Mycobacterium tuberculosis pks6 (Probable membrane bound polyketide synthase Pks6)

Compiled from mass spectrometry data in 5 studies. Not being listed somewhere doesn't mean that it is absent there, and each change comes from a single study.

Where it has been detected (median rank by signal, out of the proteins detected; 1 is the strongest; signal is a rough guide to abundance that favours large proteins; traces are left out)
  cultured cells: rank 930 of 2500 (3 studies, 830 to 1700)

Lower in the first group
  cell lysate of Mycobacterium tuberculosis clinical isolate S169 cultures | acid stress pH 4.5 vs pH 6.5 | 2.2× (n=3)
  cell pellets of Mycobacterium tuberculosis cultures | streptomycin and telaprevir vs streptomycin alone | 1.5× (n=3)